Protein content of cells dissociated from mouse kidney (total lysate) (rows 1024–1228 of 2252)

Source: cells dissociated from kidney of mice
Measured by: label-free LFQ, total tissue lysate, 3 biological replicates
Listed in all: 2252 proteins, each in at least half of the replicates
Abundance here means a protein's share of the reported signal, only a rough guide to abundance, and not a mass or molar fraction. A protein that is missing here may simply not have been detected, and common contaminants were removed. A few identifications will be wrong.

1024. Sri Sorcin — 50 ppm
1025. Myl6 Myosin light polypeptide 6 — 50 ppm
1026. Mrps24 Small ribosomal subunit protein uS3m — 50 ppm
1027. Ncl Nucleolin — 50 ppm
1028. Mrpl58 Large ribosomal subunit protein mL62 — 50 ppm
1029. Nptn Neuroplastin — 49 ppm
1030. Idi1 Isopentenyl-diphosphate Delta-isomerase 1 — 49 ppm
1031. Hint3 Adenosine 5'-monophosphoramidase HINT3 — 49 ppm
1032. Mthfs 5-formyltetrahydrofolate cyclo-ligase — 49 ppm
1033. Ndufaf3 NADH dehydrogenase [ubiquinone] 1 alpha subcomplex assembly factor 3 — 49 ppm
1034. Ca14 Carbonic anhydrase 14 — 49 ppm
1035. Nt5c2 Cytosolic purine 5'-nucleotidase — 49 ppm
1036. Hnrnph1 Heterogeneous nuclear ribonucleoprotein H — 49 ppm
1037. Tuba1c Tubulin alpha-1C chain — 49 ppm
1038. Comt Catechol O-methyltransferase — 49 ppm
1039. Ide Insulin-degrading enzyme — 49 ppm
1040. Rps3a Small ribosomal subunit protein eS1 — 49 ppm
1041. H2-D1/H2-L H-2 class I histocompatibility antigen, D-B alpha chain — 48 ppm
1042. Snx2 Sorting nexin-2 — 48 ppm
1043. Acat2 Acetyl-CoA acetyltransferase, cytosolic — 48 ppm
1044. Rpl30 Large ribosomal subunit protein eL30 — 48 ppm
1045. Snx6 Sorting nexin-6 — 48 ppm
1046. Rpl9 Large ribosomal subunit protein uL6 — 48 ppm
1047. Hdlbp Vigilin — 48 ppm
1048. Mrpl47 Large ribosomal subunit protein uL29m — 48 ppm
1049. Bcl2l13 Bcl-2-like protein 13 — 48 ppm
1050. Slc26a1 Sulfate anion transporter 1 — 48 ppm
1051. Pdxk Pyridoxal kinase — 48 ppm
1052. Yars2 Tyrosine--tRNA ligase, mitochondrial — 48 ppm
1053. Rbbp9 Serine hydrolase RBBP9 — 47 ppm
1054. Stt3b Dolichyl-diphosphooligosaccharide--protein glycosyltransferase subunit STT3B — 47 ppm
1055. Tmem33 Transmembrane protein 33 — 47 ppm
1056. Aldh1b1 Aldehyde dehydrogenase X, mitochondrial — 47 ppm
1057. Ace2 Angiotensin-converting enzyme 2 — 47 ppm
1058. Smim1 Small integral membrane protein 1 — 47 ppm
1059. Timm10b Mitochondrial import inner membrane translocase subunit Tim10 B — 47 ppm
1060. Naga Alpha-N-acetylgalactosaminidase — 47 ppm
1061. Maob Amine oxidase [flavin-containing] B — 47 ppm
1062. Slco2a1 Solute carrier organic anion transporter family member 2A1 — 47 ppm
1063. Armc10 Armadillo repeat-containing protein 10 — 47 ppm
1064. Rps18 Small ribosomal subunit protein uS13 — 47 ppm
1065. Ero1a ERO1-like protein alpha — 46 ppm
1066. Psmd2 26S proteasome non-ATPase regulatory subunit 2 — 46 ppm
1067. Itga3 Integrin alpha-3 — 46 ppm
1068. Tubb5 Tubulin beta-5 chain — 46 ppm
1069. Hnrnpl Heterogeneous nuclear ribonucleoprotein L — 46 ppm
1070. Nme1 Nucleoside diphosphate kinase A — 46 ppm
1071. Bola3 BolA-like protein 3 — 46 ppm
1072. Ddah1 N(G),N(G)-dimethylarginine dimethylaminohydrolase 1 — 46 ppm
1073. Coq4 Ubiquinone biosynthesis protein COQ4 homolog, mitochondrial — 46 ppm
1074. Faf2 FAS-associated factor 2 — 46 ppm
1075. Myo1c Unconventional myosin-Ic — 46 ppm
1076. Slc5a8 Sodium-coupled monocarboxylate transporter 1 — 46 ppm
1077. Rap1b Ras-related protein Rap-1b — 46 ppm
1078. Acmsd 2-amino-3-carboxymuconate-6-semialdehyde decarboxylase — 45 ppm
1079. Tmx3 Protein disulfide-isomerase TMX3 — 45 ppm
1080. Fhl1 Four and a half LIM domains protein 1 — 45 ppm
1081. Mrrf Ribosome-recycling factor, mitochondrial — 45 ppm
1082. Mrpl49 Large ribosomal subunit protein mL49 — 45 ppm
1083. Ptprz1 Receptor-type tyrosine-protein phosphatase zeta — 45 ppm
1084. Rps11 Small ribosomal subunit protein uS17 — 45 ppm
1085. Lta4h Leukotriene A-4 hydrolase — 45 ppm
1086. Gpm6a Neuronal membrane glycoprotein M6-a — 44 ppm
1087. Abcb1a ATP-dependent translocase ABCB1 — 44 ppm
1088. Mrpl43 Large ribosomal subunit protein mL43 — 44 ppm
1089. Rpl5 Large ribosomal subunit protein uL18 — 44 ppm
1090. Slc7a7 Y+L amino acid transporter 1 — 44 ppm
1091. Hacd3 Very-long-chain (3R)-3-hydroxyacyl-CoA dehydratase 3 — 44 ppm
1092. Mcee Methylmalonyl-CoA epimerase, mitochondrial — 44 ppm
1093. Psmd13 26S proteasome non-ATPase regulatory subunit 13 — 44 ppm
1094. Ces1e Carboxylesterase 1E — 44 ppm
1095. Cars2 Probable cysteine--tRNA ligase, mitochondrial — 44 ppm
1096. Myg1 MYG1 exonuclease — 43 ppm
1097. Rmnd1 Required for meiotic nuclear division protein 1 homolog — 43 ppm
1098. Mrps16 Small ribosomal subunit protein bS16m — 43 ppm
1099. Slc12a7 Solute carrier family 12 member 7 — 43 ppm
1100. Dctn2 Dynactin subunit 2 — 43 ppm
1101. Slc44a1 Choline transporter-like protein 1 — 43 ppm
1102. Kpnb1 Importin subunit beta-1 — 43 ppm
1103. Mrpl19 Large ribosomal subunit protein bL19m — 43 ppm
1104. Arpc4 Actin-related protein 2/3 complex subunit 4 — 43 ppm
1105. Vapb Vesicle-associated membrane protein-associated protein B — 43 ppm
1106. Iba57 Iron-sulfur cluster assembly factor IBA57, mitochondrial — 43 ppm
1107. Pcbp1 Poly(rC)-binding protein 1 — 43 ppm
1108. Retsat All-trans-retinol 13,14-reductase — 42 ppm
1109. Gstt3 Glutathione S-transferase theta-3 — 42 ppm
1110. Tagln2 Transgelin-2 — 42 ppm
1111. P3h2 Prolyl 3-hydroxylase 2 — 42 ppm
1112. Fkbp8 Peptidyl-prolyl cis-trans isomerase FKBP8 — 42 ppm
1113. Nt5c3a Cytosolic 5'-nucleotidase 3A — 42 ppm
1114. Actr3 Actin-related protein 3 — 42 ppm
1115. Lrba Lipopolysaccharide-responsive and beige-like anchor protein — 42 ppm
1116. Igfbp7 Insulin-like growth factor-binding protein 7 — 42 ppm
1117. Alg2 Alpha-1,3/1,6-mannosyltransferase ALG2 — 42 ppm
1118. Manf Mesencephalic astrocyte-derived neurotrophic factor — 41 ppm
1119. Tspan8 Tetraspanin-8 — 41 ppm
1120. Mrps21 Small ribosomal subunit protein bS21m — 41 ppm
1121. Get3 ATPase GET3 — 41 ppm
1122. Ctnna1 Catenin alpha-1 — 41 ppm
1123. Arl8a ADP-ribosylation factor-like protein 8A — 41 ppm
1124. Mrpl21 Large ribosomal subunit protein bL21m — 41 ppm
1125. Chchd2 Coiled-coil-helix-coiled-coil-helix domain-containing protein 2 — 41 ppm
1126. Supv3l1 ATP-dependent RNA helicase SUPV3L1, mitochondrial — 41 ppm
1127. Rpl6 Large ribosomal subunit protein eL6 — 41 ppm
1128. Magt1 Dolichyl-diphosphooligosaccharide--protein glycosyltransferase subunit MAGT1 — 41 ppm
1129. Slc27a1 Long-chain fatty acid transport protein 1 — 41 ppm
1130. Mrpl18 Large ribosomal subunit protein uL18m — 41 ppm
1131. Hars2 Histidine--tRNA ligase, mitochondrial — 41 ppm
1132. Aars2 Alanine--tRNA ligase, mitochondrial — 41 ppm
1133. Gclm Glutamate--cysteine ligase regulatory subunit — 41 ppm
1134. Asah1 Acid ceramidase — 40 ppm
1135. Letmd1 LETM1 domain-containing protein 1 — 40 ppm
1136. Nampt Nicotinamide phosphoribosyltransferase — 40 ppm
1137. Fggy FGGY carbohydrate kinase domain-containing protein — 40 ppm
1138. Spcs2 Signal peptidase complex subunit 2 — 40 ppm
1139. Pals1 Protein PALS1 — 40 ppm
1140. Eloc Elongin-C — 40 ppm
1141. As3mt Arsenite methyltransferase — 40 ppm
1142. Trmt10c tRNA methyltransferase 10 homolog C — 40 ppm
1143. G6pc3 Glucose-6-phosphatase 3 — 40 ppm
1144. Rpl35 Large ribosomal subunit protein uL29 — 40 ppm
1145. Ywhab 14-3-3 protein beta/alpha — 39 ppm
1146. Arcn1 Coatomer subunit delta — 39 ppm
1147. Decr2 Peroxisomal 2,4-dienoyl-CoA reductase [(3E)-enoyl-CoA-producing] — 39 ppm
1148. Rpl21 Large ribosomal subunit protein eL21 — 39 ppm
1149. Hsd3b3 3 beta-hydroxysteroid dehydrogenase/Delta 5-->4-isomerase type 3 — 39 ppm
1150. Ddx3x/D1Pas1 ATP-dependent RNA helicase DDX3X — 39 ppm
1151. Slc8a1 Sodium/calcium exchanger 1 — 39 ppm
1152. Rpl8 Large ribosomal subunit protein uL2 — 39 ppm
1153. Tfrc Transferrin receptor protein 1 — 39 ppm
1154. Arl6ip5 PRA1 family protein 3 — 39 ppm
1155. Endog Endonuclease G, mitochondrial — 39 ppm
1156. Cisd2 CDGSH iron-sulfur domain-containing protein 2 — 39 ppm
1157. Osbpl8 Oxysterol-binding protein-related protein 8 — 39 ppm
1158. Ugp2 UTP--glucose-1-phosphate uridylyltransferase — 39 ppm
1159. Gnai1 Guanine nucleotide-binding protein G(i) subunit alpha-1 — 39 ppm
1160. Sec13 Protein SEC13 homolog — 39 ppm
1161. Ccdc51 Mitochondrial potassium channel — 38 ppm
1162. Gadd45gip1 Large ribosomal subunit protein mL64 — 38 ppm
1163. Rps5 Small ribosomal subunit protein uS7 — 38 ppm
1164. Casr Extracellular calcium-sensing receptor — 38 ppm
1165. Rps4x Small ribosomal subunit protein eS4 — 38 ppm
1166. Paics Bifunctional phosphoribosylaminoimidazole carboxylase/phosphoribosylaminoimidazole succinocarboxamide synthetase — 38 ppm
1167. Dpm1 Dolichol-phosphate mannosyltransferase subunit 1 — 38 ppm
1168. Scamp2 Secretory carrier-associated membrane protein 2 — 38 ppm
1169. Hnrnpab Heterogeneous nuclear ribonucleoprotein A/B — 38 ppm
1170. Strap Serine-threonine kinase receptor-associated protein — 38 ppm
1171. Anxa4 Annexin A4 — 38 ppm
1172. Clpx ATP-dependent clpX-like chaperone, mitochondrial — 38 ppm
1173. Abhd6 Monoacylglycerol lipase ABHD6 — 38 ppm
1174. Ptges3 Prostaglandin E synthase 3 — 38 ppm
1175. Itpr1 Inositol 1,4,5-trisphosphate-gated calcium channel ITPR1 — 38 ppm
1176. Nubpl Iron-sulfur cluster transfer protein NUBPL — 38 ppm
1177. Fmo5 Flavin-containing monooxygenase 5 — 37 ppm
1178. Rps21 Small ribosomal subunit protein eS21 — 37 ppm
1179. Sephs2 Selenide, water dikinase 2 — 37 ppm
1180. Ppp2ca Serine/threonine-protein phosphatase 2A catalytic subunit alpha isoform — 37 ppm
1181. Snx1 Sorting nexin-1 — 37 ppm
1182. Cr1l Complement component receptor 1-like protein — 37 ppm
1183. Pklr Pyruvate kinase PKLR — 37 ppm
1184. Snap23 Synaptosomal-associated protein 23 — 37 ppm
1185. Txndc17 Thioredoxin domain-containing protein 17 — 37 ppm
1186. Alad Delta-aminolevulinic acid dehydratase — 37 ppm
1187. Rhot2 Mitochondrial Rho GTPase 2 — 37 ppm
1188. Ctsz Cathepsin Z — 37 ppm
1189. Stxbp3 Syntaxin-binding protein 3 — 37 ppm
1190. Abcc1 Multidrug resistance-associated protein 1 — 37 ppm
1191. Hdhd2 Haloacid dehalogenase-like hydrolase domain-containing protein 2 — 37 ppm
1192. Grsf1 G-rich sequence factor 1 — 37 ppm
1193. Cluh Clustered mitochondria protein homolog — 37 ppm
1194. Mpc1 Mitochondrial pyruvate carrier 1 — 36 ppm
1195. Ano6 Anoctamin-6 — 36 ppm
1196. Slc27a4 Long-chain fatty acid transport protein 4 — 36 ppm
1197. Surf4 Surfeit locus protein 4 — 36 ppm
1198. Psma4 Proteasome subunit alpha type-4 — 36 ppm
1199. Gclc Glutamate--cysteine ligase catalytic subunit — 36 ppm
1200. Fkbp1a Peptidyl-prolyl cis-trans isomerase FKBP1A — 36 ppm
1201. Slc25a21 Mitochondrial 2-oxodicarboxylate carrier — 36 ppm
1202. Pafah2 Platelet-activating factor acetylhydrolase 2, cytoplasmic — 36 ppm
1203. Rps26 Small ribosomal subunit protein eS26 — 36 ppm
1204. Rpl13a Large ribosomal subunit protein uL13 — 36 ppm
1205. Ranbp1 Ran-specific GTPase-activating protein — 36 ppm
1206. Tpm3 Tropomyosin alpha-3 chain — 36 ppm
1207. Mrpl28 Large ribosomal subunit protein bL28m — 36 ppm
1208. Mrpl15 Large ribosomal subunit protein uL15m — 36 ppm
1209. Reep5 Receptor expression-enhancing protein 5 — 36 ppm
1210. Emb Embigin — 36 ppm
1211. Ddah2 Putative hydrolase DDAH2 — 36 ppm
1212. Lin7c Protein lin-7 homolog C — 36 ppm
1213. Smpdl3a Cyclic GMP-AMP phosphodiesterase SMPDL3A — 35 ppm
1214. Mcu Calcium uniporter protein, mitochondrial — 35 ppm
1215. Rdh13 Retinol dehydrogenase 13 — 35 ppm
1216. Selenoo Protein adenylyltransferase SelO, mitochondrial — 35 ppm
1217. Mrpl24 Large ribosomal subunit protein uL24m — 35 ppm
1218. Acss2 Acetyl-coenzyme A synthetase, cytoplasmic — 35 ppm
1219. Mtdh Protein LYRIC — 35 ppm
1220. Mrpl45 Large ribosomal subunit protein mL45 — 35 ppm
1221. Bola1 BolA-like protein 1 — 35 ppm
1222. Gsta3 Glutathione S-transferase A3 — 35 ppm
1223. Ftl1 Ferritin light chain 1 — 35 ppm
1224. Rpl32 Large ribosomal subunit protein eL32 — 35 ppm
1225. Igf2r Cation-independent mannose-6-phosphate receptor — 35 ppm
1226. Ddx39b Spliceosome RNA helicase Ddx39b — 34 ppm
1227. Ptbp1 Polypyrimidine tract-binding protein 1 — 34 ppm
1228. Sgpl1 Sphingosine-1-phosphate lyase 1 — 34 ppm